## Map2k1 – Dual specificity mitogen-activated protein kinase kinase 1, Rattus norvegicus

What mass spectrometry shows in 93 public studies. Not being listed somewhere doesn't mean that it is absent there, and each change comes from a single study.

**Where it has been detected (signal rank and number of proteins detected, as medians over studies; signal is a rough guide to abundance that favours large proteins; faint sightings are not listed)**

* medial amygdala  #170 of 4500 (1 study)
* nucleus accumbens  #280 of 5900 (2 studies, 160 to 400)
* medial prefrontal cortex  #260 of 4500 (1 study)
* hippocampus  #280 of 4200 (10 studies, middle half 240 to 360)
* cerebellar white matter  #350 of 4900 (1 study)
* cerebellum molecular layer  #430 of 5100 (1 study)
* frontal cortex  #460 of 5800 (2 studies, 420 to 510)
* neocortex  #370 of 3300 (1 study)
* neurointermediate lobe of pituitary  #600 of 7400 (2 studies, 460 to 740)
* visual cortex  #350 of 1900 (1 study)
* brain  #510 of 3200 (9 studies, middle half 310 to 530)
* cultured neuronal cells  #730 of 6300 (1 study)
* NR8383 cells  #590 of 3700 (2 studies, 550 to 630)
* INS-1 832/13 cells  #610 of 3200 (1 study)
* spinal cord  #840 of 6200 (3 studies, 650 to 930)
* spinal dorsal horn  #440 of 1700 (1 study)
* glomerulus  #910 of 6200 (1 study)
* cardiomyocytes  #710 of 3500 (4 studies, 660 to 1100)
* INS-1 cells  #890 of 5000 (1 study)
* heart primordium  #1100 of 7200 (1 study)
* muscle  #500 of 1400 (1 study)
* skin  #380 of 780 (1 study)
* left ventricle  #1000 of 5400 (1 study)
* right ventricle  #1000 of 5300 (1 study)
* primitive heart tube  #1200 of 7100 (1 study)
* PC12 cells  #870 of 3600 (3 studies, 260 to 930)
* lung  #1000 of 5100 (3 studies, 760 to 1500)
* kidney tubules  #1100 of 5900 (1 study)
* cardiac fibroblasts  #780 of 2800 (1 study)
* prostate  #940 of 3900 (1 study)
* submandibular gland  #1000 of 4700 (1 study)
* trigeminal ganglion  #1100 of 4800 (1 study)
* right atrium  #1200 of 5700 (1 study)
* cardiomyocyte-neuron co-culture  #840 of 2500 (1 study)
* left atrium  #1300 of 5600 (1 study)
* heart  #1100 of 4100 (10 studies, middle half 870 to 1300)
* astrocytes  #1100 of 3700 (1 study)
* lateral septum  #1100 of 3800 (1 study)
* spleen  #910 of 2600 (1 study)
* ovary  #900 of 2300 (1 study)
* skeletal muscle  #1000 of 2600 (2 studies, 580 to 1400)
* NR8383 macrophages  #730 of 1300 (1 study)
* INS-1E cells  #1700 of 6300 (2 studies, 1300 to 2000)
* Sertoli cells  #1400 of 4400 (1 study)
* kidney  #1600 of 5100 (5 studies, 1000 to 2600)
* liver  #1700 of 3500 (8 studies, middle half 1400 to 1900)
* RCS cells  #1700 of 3400 (1 study)
* heart left ventricle  #1700 of 3300 (4 studies, 820 to 2100)
* oligodendrocyte precursor cells  #1800 of 3400 (1 study)
* R28 cells  #2000 of 4200 (1 study)
* heart ventricle  #1500 of 2100 (1 study)
* bone marrow mesenchymal stromal cells  #2800 of 7300 (1 study)
* spermatids  #2200 of 4200 (1 study)
* atrial cardiomyocytes  #2300 of 4400 (1 study)
* cortical neurons  #2500 of 4700 (1 study)
* spermatocytes  #2400 of 4300 (1 study)
* testis  #2200 of 3100 (3 studies, 1200 to 3800)

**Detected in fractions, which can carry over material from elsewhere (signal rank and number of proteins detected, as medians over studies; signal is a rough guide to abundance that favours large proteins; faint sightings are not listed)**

* hippocampus, synaptoneurosomes  #280 of 3800 (1 study)
* prefrontal cortex, cytosol  #190 of 1200 (2 studies)
* cultured neurons, membranes  #280 of 2300 (1 study)
* striatum, membranes  #280 of 2400 (1 study)
* frontal cortex, synaptosomes  #570 of 6700 (1 study)
* prefrontal cortex, synaptosomes  #320 of 1800 (1 study)
* NR8383 cells, culture medium  #230 of 780 (1 study)
* NCI-H358 cells in decellularized lung scaffold, extracellular matrix extract (Homo sapiens with Rattus norvegicus)  #460 of 3000 (1 study)
* PC12 cells, culture medium  #390 of 1900 (1 study)
* INS-1E cells, cytoplasm  #920 of 6800 (1 study)

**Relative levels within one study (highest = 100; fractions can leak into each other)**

* brain 100, skeletal muscle 32, lung 23, spleen 15, down to testis 12
* lung 100, skeletal muscle 99, kidney 49, testis 25
* fractions of INS-1E cells: cytoplasm 100, whole 32, nucleus 2, membranes 2

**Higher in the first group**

* 7-day myotubes vs undifferentiated myoblasts — membrane-enriched fraction of rat L6 myoblast cell line differentiated into myotubes — 1.6-fold (n=3)

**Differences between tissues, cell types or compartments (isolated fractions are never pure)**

* synaptic vesicle fraction vs synaptosome fraction — Rattus norvegicus brain — 7-fold lower (n=3)
* brain vs liver — Rattus norvegicus — 5-fold higher (n=3)
* cytoplasm vs total lysate — Rattus norvegicus INS-1E cells — 2.4-fold higher (n=3)
* membrane fraction vs total lysate — Rattus norvegicus INS-1E cells — 26-fold lower (n=3)
* nucleus vs total lysate — Rattus norvegicus INS-1E cells — 18-fold lower (n=3)
* liver vs brain — Rattus norvegicus — 6.8-fold lower (n=8, technical repeats)
* lung vs kidney — Rattus norvegicus — 1.9-fold higher (n=4)
* skeletal muscle vs liver, both fresh frozen — Rattus norvegicus — 5.8-fold higher (n=4)
* skeletal muscle vs heart — Rattus norvegicus — 3-fold higher (n=8, technical repeats)
* leg muscle vs kidney — Rattus norvegicus — 2.1-fold higher (n=4)
* testis vs kidney — Rattus norvegicus — 1.9-fold lower (n=4)